# Sus scrofa RBKS, Ribokinase [A0A287A7K4]

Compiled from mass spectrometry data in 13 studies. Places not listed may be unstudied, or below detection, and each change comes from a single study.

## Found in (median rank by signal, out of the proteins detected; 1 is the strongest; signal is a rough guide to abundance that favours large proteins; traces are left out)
* pancreas | no. 1000 of 6500 (2 studies, 680 to 1400)
* pituitary gland | no. 1100 of 6400 (1 study)
* stomach pylorus | no. 970 of 3000 (1 study)
* liver | no. 1200 of 3700 (2 studies, 1100 to 1200)
* distal colon | no. 1200 of 3200 (1 study)
* lung | no. 1700 of 6100 (1 study)
* ileum | no. 1500 of 3300 (1 study)
* jejunum | no. 1600 of 3500 (1 study)
* endometrium | no. 2000 of 5100 (1 study)
* proximal colon | no. 1800 of 3500 (1 study)
* stomach fundus | no. 1500 of 2400 (1 study)
* kidney | no. 1800 of 3300 (1 study)
* pancreatic ductal organoids | no. 3000 of 8300 (1 study)
* cecum | no. 1900 of 3500 (1 study)
* cerebral cortex | no. 2300 of 4600 (1 study)
* lung | no. 2400 of 4600 (1 study)
* caudate nucleus | no. 2700 of 5100 (1 study)
* longissimus dorsi muscle | no. 3500 of 5100 (1 study)

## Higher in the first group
* 6 months vs 0 months old, small-body Lijiang pigs — longissimus dorsi muscle of small-body Lijiang pigs — 3.1-fold (n=3)